AP4E1 (AP-4 complex subunit epsilon-1), Homo sapiens

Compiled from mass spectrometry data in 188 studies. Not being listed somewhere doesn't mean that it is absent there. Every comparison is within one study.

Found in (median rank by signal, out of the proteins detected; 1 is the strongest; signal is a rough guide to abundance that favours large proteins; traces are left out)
- aortic smooth muscle cells | #910 of 5300 (1 study)
- gastric cancer cell lines | #1200 of 7500 (1 study)
- mesenchymal stem cells | #1700 of 6300 (1 study)
- THP-1 macrophages (Homo sapiens with Vaccinia virus) | #2100 of 7200 (1 study)
- urothelial cells (Homo sapiens with BK polyomavirus) | #2100 of 7500 (1 study)
- renal proximal tubular epithelial cells (Homo sapiens with BK polyomavirus) | #2200 of 7500 (1 study)
- urothelial cells | #2200 of 7500 (1 study)
- renal proximal tubular epithelial cells | #2400 of 7500 (1 study)
- mesangial cells | #2400 of 6800 (1 study)
- A549-ACE2 cells (Homo sapiens with Severe acute respiratory syndrome coronavirus 2) | #2500 of 6300 (1 study)
- cultured breast cell line | #2700 of 6900 (1 study)
- LM2 cells | #2800 of 7400 (1 study)
- dermal fibroblasts | #2600 of 6400 (3 studies, 2400 to 5800)
- RC-K8 cells | #2900 of 7800 (1 study)
- K029A cells | #2700 of 6300 (1 study)
- A549-ACE2 cells | #2700 of 6300 (1 study)
- MCF7 and T47D cells | #3000 of 7400 (1 study)
- cerebral cortex | #2700 of 6100 (2 studies, 1900 to 3500)
- testis | #2700 of 5700 (1 study)
- kidney tubular epithelial cells | #3400 of 9200 (1 study)
- liver | #2500 of 5000 (2 studies, 1800 to 3200)
- OCI-Ly1 cells | #3200 of 7900 (1 study)
- iPSC-derived neuronal cells | #3300 of 7600 (1 study)
- organotypic epidermis | #3100 of 6700 (1 study)
- valve interstitial cells | #3400 of 7600 (1 study)
- SK-BR-3 cells | #2900 of 5600 (1 study)
- A549 cells (Homo sapiens with Influenza A virus) | #3700 of 8800 (2 studies, 3300 to 4100)
- A549-hACE2 cells (Homo sapiens with Severe acute respiratory syndrome coronavirus 2) | #3300 of 6700 (1 study)
- A549-hACE2 cells | #3300 of 6700 (1 study)
- NCI-H929 cells | #3800 of 8500 (1 study)
- soleus muscle | #3200 of 5800 (1 study)
- U937 cells | #3500 of 6800 (2 studies, 2600 to 4400)
- AML cells | #3200 of 5700 (1 study)
- A549 cells (Homo sapiens with Simian adenovirus Y25 with Severe acute respiratory syndrome coronavirus 2) | #3400 of 6400 (1 study)
- SUM159PT cells | #3200 of 5600 (1 study)
- 22Rv1 cells | #3600 of 7300 (1 study)
- peripheral blood mononuclear cells | #3400 of 6300 (1 study)
- foreskin fibroblasts | #4100 of 9000 (1 study)
- MCF-7 cells | #3800 of 7600 (12 studies, middle half 2900 to 4300)
- T47D cells | #3200 of 5600 (1 study)
- HaCaT cells (Homo sapiens with Human alphaherpesvirus 1) | #3600 of 6600 (1 study)
- iPSC-derived microglia | #3600 of 6700 (2 studies, 3300 to 3900)
- JJN-3 cells | #4100 of 8400 (1 study)
- SCaBER cells | #3300 of 5400 (1 study)
- dermal microvascular endothelial cells | #3600 of 6500 (1 study)
- KM12SM cells | #3700 of 6700 (1 study)
- NCI-H1568 cells | #3800 of 7200 (1 study)
- HFFF2 cells | #3700 of 6700 (1 study)
- SCC13 cells | #3000 of 4400 (1 study)
- MDA-MB-231-LM2 cells | #3400 of 5600 (1 study)
- bone marrow mesenchymal stem cells | #3900 of 7100 (1 study)
- hTERT RPE-1 cells | #4100 of 7800 (2 studies, 3900 to 4200)
- HAP1 cells | #4300 of 8300 (2 studies, 3800 to 4700)
- MDA-MB-231 cells | #4500 of 9300 (5 studies, 3400 to 6400)
- LS180 cells | #5000 of 11000 (1 study)
- SW620 cells | #3900 of 6800 (1 study)
- embryonic stem cells | #4600 of 9300 (2 studies, 4500 to 4700)
- NALM-6 cells | #4300 of 8100 (1 study)
- A549 cells (Homo sapiens with Influenza B virus) | #3500 of 5300 (1 study)
- HFFF-TERT fibroblasts (Homo sapiens with human cytomegalovirus) | #4100 of 7300 (1 study)
- skeletal muscle | #3400 of 5100 (1 study)
- LPS141 cells | #3900 of 6600 (1 study)
- TIG-3 cells | #3900 of 6700 (1 study)
- cervical squamous cell carcinoma cells | #3900 of 6300 (1 study)
- MM.1S cells | #4400 of 8300 (1 study)
- RKO cells | #3500 of 5200 (1 study)
- ARPE-19 cells | #4400 of 8300 (1 study)
- lymphoma cell lines | #4600 of 9100 (1 study)
- NCI-H2030 cells | #3900 of 6200 (1 study)
- Huh7 cells | #4200 of 7400 (3 studies, 3600 to 7000)
- A549 cells | #4300 of 7700 (12 studies, middle half 3900 to 5100)
- osteoblasts | #4200 of 7100 (1 study)
- HCT116 cells | #4400 of 7700 (6 studies, 3000 to 6100)
- D283 Med cells | #4900 of 9600 (1 study)
- SW480 cells | #4500 of 8000 (2 studies, 3800 to 5300)
- MRC-5 cells | #3900 of 5900 (1 study)
- A375 cells | #4800 of 9000 (1 study)
- HFFF2 cells (Homo sapiens with Human betaherpesvirus 5) | #4200 of 6800 (1 study)
- HL-60 cells | #3900 of 5900 (1 study)
- MEL202 R625G-DEG cells | #4600 of 7900 (1 study)
- HT-1080 cells | #4800 of 8900 (1 study)
- Ewing sarcoma cells | #4400 of 7300 (1 study)
- fibroblasts (Homo sapiens with Murine respirovirus) | #4400 of 7300 (1 study)
- U1 cells (Homo sapiens with Human immunodeficiency virus 1) | #4200 of 6400 (1 study)
- T-REx-293 cells | #4900 of 8900 (1 study)
- fibroblasts | #4400 of 7300 (1 study)
- T-ALL cells | #4500 of 7500 (1 study)
- KM12L4a cells | #3900 of 5600 (1 study)
- Calu-3 cells (Homo sapiens with Severe acute respiratory syndrome coronavirus 2) | #4500 of 7400 (1 study)
- lung | #4900 of 8800 (1 study)
- MIA PaCa-2 cells | #4400 of 7000 (1 study)
- Ramos cells | #4300 of 6700 (2 studies, 4000 to 4600)
- MRC-5 cells (Homo sapiens with Simian adenovirus Y25 with Severe acute respiratory syndrome coronavirus 2) | #4000 of 5900 (1 study)
- kidney | #4200 of 6400 (1 study)
- LS1034 cells | #4700 of 7900 (1 study)
- HEK293 cells | #4900 of 8500 (6 studies, 4000 to 5900)
- melanoma | #4600 of 7300 (1 study)
- GP2d cells | #4200 of 6200 (1 study)
- KM12C cells | #4400 of 6800 (1 study)
- DAOY cells | #4500 of 7000 (1 study)
- SH-SY5Y cells | #5200 of 9400 (5 studies, 4500 to 6300)
- SK-MEL-2 cells | #4400 of 6600 (1 study)
- osteosarcoma cells | #4500 of 7100 (1 study)
- HaCaT cells | #4900 of 8400 (3 studies, 3700 to 5400)
- HEK293 Flp-In cells | #5000 of 8400 (1 study)
- iPSC-derived cardiac cells | #4500 of 6800 (1 study)
- giant cell tumor of bone cells | #4600 of 7000 (1 study)
- 1BR3-hTERT cells | #4700 of 7400 (1 study)
- TEX cells | #4500 of 6800 (1 study)
- Jurkat cells | #4800 of 7500 (5 studies, 3300 to 5400)
- PC-3 cells | #5000 of 8300 (2 studies, 4600 to 5400)
- U2OS cells | #5100 of 8300 (2 studies, 3500 to 6600)
- GAMG cells | #4800 of 7400 (1 study)
- Flp-In T-REx 293 cells | #5100 of 8300 (1 study)
- DLD-1 cells | #5400 of 9300 (2 studies, 4700 to 6100)
- iPSC-derived macrophages | #5300 of 9100 (1 study)
- K562 cells | #4700 of 6900 (3 studies, 2000 to 4800)
- BT-474 cells | #5000 of 7700 (2 studies, 3600 to 6400)
- iPSC-derived neural cells | #5200 of 8300 (1 study)
- HEK293T cells | #5300 of 8500 (5 studies, 4800 to 6700)
- induced pluripotent stem cells | #5600 of 9600 (1 study)
- A2780 cells | #4900 of 7300 (1 study)
- MAST109 cells | #5400 of 8700 (1 study)
- embryoid bodies | #5700 of 9500 (1 study)
- MCF10A cells | #5000 of 7300 (4 studies, 2800 to 5700)
- SNU-C5 cells (Homo sapiens with Escherichia coli) | #5600 of 9100 (1 study)
- COR-L24 cells | #5400 of 8500 (1 study)
- A431 cells | #5200 of 7900 (1 study)
- HFFF-TERT fibroblasts (Homo sapiens with Human betaherpesvirus 5) | #5200 of 7800 (1 study)
- prefrontal cortex | #5400 of 8500 (1 study)
- SNU-C5 cells | #5300 of 8000 (1 study)
- SK-MEL-28 cells | #6200 of 11000 (1 study)
- HMC3 cells | #5400 of 8200 (1 study)
- KBM-7 cells | #5200 of 7500 (1 study)
- HepG2 cells | #5400 of 8200 (4 studies, 3900 to 5600)
- Mast97 cells | #5600 of 8700 (1 study)
- Flp-In 293 cells | #5300 of 7700 (1 study)
- HMy2.C1R cells | #5300 of 7700 (1 study)
- SK-MEL-147 cells | #5400 of 8000 (1 study)
- induced neurons | #5300 of 7600 (3 studies, 4100 to 5900)
- MDA-MB-468 cells | #5500 of 8200 (2 studies, 3600 to 7400)
- BLM cells | #5400 of 7700 (1 study)
- PANC-1 cells | #5800 of 8600 (1 study)
- BT-20 cells | #5600 of 8100 (1 study)
- cultured cancer cells | #5700 of 8300 (1 study)
- SEM cells | #5700 of 8100 (1 study)
- KCNR cells | #5900 of 8700 (1 study)
- lentoid bodies | #5900 of 8700 (1 study)
- iPSC-derived dopaminergic neurons | #6000 of 8800 (1 study)
- PSN1 cells | #6000 of 8900 (1 study)
- trophectoderm-like cells | #6000 of 8600 (1 study)
- Merkel cell carcinoma xenograft tumor (Homo sapiens with Mus musculus) | #6800 of 11000 (1 study)
- 1321N1 cells | #7000 of 11000 (1 study)
- iPSC-derived cardiomyocytes | #7300 of 11000 (1 study)

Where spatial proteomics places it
- cytosol (UniProt gives Golgi) | NCI-H1568 cells, NCI-H1975 cells, NCI-H2009 cells, NCI-H727 cells, SGBS adipocytes
- cytosol, including cytoskeleton (UniProt gives Golgi) | HCC827 cells, MCF7 cells, NCI-H322 cells, U251 cells

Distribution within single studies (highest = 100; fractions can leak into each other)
- MCF7 cells 100, BT-20 cells 77, SUM149PT cells 71, MDA-MB-157 cells 70, down to HCC1143 cells 55
- RPE1 cells 100, HEK293T cells 71, HCT116 cells 61, U2OS cells 52

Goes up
- E326K GCase overexpression vs empty vector, in human Flp-In T-REx HEK293 cells inducibly expressing V5-FLAG-tagged GCase or empty vector: 1.4-fold (n=2)
- ATP5F1B knockout vs wild type, in human HEK293 cells: quantified only in ATP5F1B KO (n=3)
- Ngn2-induced neurons (18 days) vs hiPSCs, in human hiPSC-derived Ngn2-induced neurons vs human hiPSCs: 3.6-fold (n=2)
- day 4 vs day 0 of neuronal differentiation, in H9 human embryonic stem cells differentiating into induced neurons by NGN2 induction: 1.4-fold (n=2)
- day 6 vs day 0 of neuronal differentiation, in H9 human embryonic stem cells differentiating into induced neurons by NGN2 induction: 1.4-fold (n=2)
- day 8 vs day 0 of neuronal differentiation, in H9 human embryonic stem cells differentiating into induced neurons by NGN2 induction: 1.5-fold (n=2)
- day 10 vs day 0 of neuronal differentiation, in H9 human embryonic stem cells differentiating into induced neurons by NGN2 induction: 1.5-fold (n=2)
- day 12 vs day 0 of neuronal differentiation, in H9 human embryonic stem cells differentiating into induced neurons by NGN2 induction: 1.6-fold (n=2)
- day 7 of neuronal induction vs undifferentiated iPSCs, in human iPSC-derived cells carrying doxycycline-inducible NGN2, cultured feeder-free: 1.6-fold (n=3)
- differentiation day 4 (96 h) vs proliferating myoblasts (day -1), in immortalized human KM155C25 skeletal muscle satellite cells: 1.4-fold (n=3)
- 10 nM R1881 vs ethanol vehicle, in human LNCaP cells grown in charcoal-stripped serum medium: 2.4-fold (n=3)
- long-term estrogen-deprived (LTED) vs parental, both serum-starved and unstimulated, in human MCF7 breast cancer cells: 6.3-fold (n=3)
- long-term estrogen-deprived (LTED) cells in their own estrogen-free medium vs parental cells in normal medium, in human MCF7 breast cancer cells: 6.6-fold (n=3)
- long-term estrogen deprivation vs parental regular medium, in human MCF7 breast cancer cells: 6.5-fold (n=3)
- TR-57 (150 nM, 48 h) vs DMSO vehicle, in human MDA-MB-231 triple-negative breast cancer cells: 1.5-fold (n=11)
- MZ1-resistant vs parental, in human SUM159 breast cancer cells: 1.5-fold (n=4)

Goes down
- A922500 (DGAT1 inhibitor, 72 h) vs untreated, in human A375 melanoma cells: 1.6-fold (n=3)
- CB039 (24 h) vs DMSO, in human HCT-116 colon cancer cells: 1.6-fold (n=4)
- 10 µM DUBTAC A1 (48 h) vs DMSO, in human Huh7 cells: 1.8-fold (n=3)
- iPSC 201B7 vs parental dermal fibroblasts, in human induced pluripotent stem cells 201B7 vs human dermal fibroblasts HDF1388 in culture: 1.6-fold (n=3)
- LNCaP prostate cancer cells vs benign RWPE-1 cells, both in MEM, in human LNCaP prostate cancer cells vs human RWPE-1 benign prostate epithelial cells: 2.7-fold (n=3)
- 5 uM brequinar (24 h) vs DMSO, in human PaTu-8988T pancreatic cancer cells: 1.3-fold (n=3)
- 2-bromopalmitate vs DMSO vehicle, in PMA-differentiated human THP-1 macrophages stimulated with LPS and IFNγ for 3 h: 2.3-fold (n=3)

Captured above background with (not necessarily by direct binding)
- anti-SND1 pull-down vs IgG, uninfected cells, in co-immunoprecipitations from human A549-ACE2 cells: 2.3-fold (n=2)
- anti-SND1 pull-down vs IgG, SARS-CoV-2 infected cells, in co-immunoprecipitations from human A549-ACE2 cells: 2.1-fold (n=2)
- RAF1 catalytic domain-TurboID vs GFP-TurboID, both in full medium, in streptavidin pull-downs of biotinylated proteins from human cells with doxycycline-inducible TurboID fusions: 2.6-fold (n=3)
- PLK1-3HA pull-down vs control pull-down, in anti-HA pull-downs from human cultured cells arrested in mitosis with nocodazole and treated with BI-2536: 12-fold (n=6)
- TurboID-SCAPER pull-down vs untagged cells, both with combretastatin A4, in streptavidin pull-downs of biotinylated proteins from human Flp-In T-REx HEK293 cells: 3.1-fold (n=2)
- APEX2-ULK1 vs APEX2 alone, both with non-targeting siRNA, in APEX2 proximity-labelling streptavidin pull-downs from human HEK293 Flp-In T-REx cells: 3.8-fold (n=3)
- HA-miniTurboID-DPP9 S730A pull-down vs cells without bait, both with thapsigargin, in streptavidin pull-downs of biotinylated proteins from human HEK293 DPP9 knockout Flp-In T-REx cells: quantified only in mTB-DPP9 S730A bait (n=2)
- miniTurbo-CSNK1G3 (30 min biotin) vs miniTurbo-V5 alone (60 min biotin), in streptavidin pull-downs from human HEK293T cells: quantified only in CK1γ3 bait (n=3)
- Kv1.3-TurboID fusion pull-down vs non-TurboID control pull-down, in streptavidin pull-downs of biotinylated proteins from human Jurkat T cells: quantified only in Kv1.3-TurboID (n=3)
- galectin-9 IP vs isotype IgG IP, in anti-galectin-9 immunoprecipitates from human monocyte-derived dendritic cells vs anti-IgG isotype control immunoprecipitates from human monocyte-derived dendritic cells: quantified only in Gal9 IP (n=3)
- IFNAR1-TurboID vs Lyn11-GFP-TurboID, no IFN-α2, in streptavidin pull-downs of biotinylated proteins from human MRC-5/hTERT lung fibroblasts expressing TurboID fusions: quantified only in IFNAR1 0 min (n=2)
- IFNAR1-TurboID vs Lyn11-GFP-TurboID, both with IFN-α2 for 60 min, in streptavidin pull-downs of biotinylated proteins from human MRC-5/hTERT lung fibroblasts expressing TurboID fusions: 32-fold (n=3)
- APEX2-ULK1 wild type vs APEX2 alone, both tethered to mitochondria, in APEX2 proximity-labelling streptavidin pull-downs from human U2OS Flp-In T-REx cells expressing mitochondria-anchored FRB-FIS1: 3.6-fold (n=3)

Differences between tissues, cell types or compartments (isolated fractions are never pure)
- late vs early endosomes, infected without amphotericin B, in Homo sapiens A549 cells: 1.7-fold higher (n=3)
- nucleus vs cytosol, resting cells, in Homo sapiens CD4+ T cells: 3.6-fold lower (n=3)
- membrane/organelle fraction vs cytosol, resting cells, in Homo sapiens CD4+ T cells: 2.1-fold lower (n=3)
- isolated cerebral vessels vs bulk cortical tissue, in cortical brain tissue of healthy adult humans: 5.1-fold lower (n=4)

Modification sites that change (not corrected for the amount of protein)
- S700 phosphorylation (Q9UPM8): HBSS starvation (1 h) vs fed DMEM, in human A549 cells: 2.1-fold higher (n=6)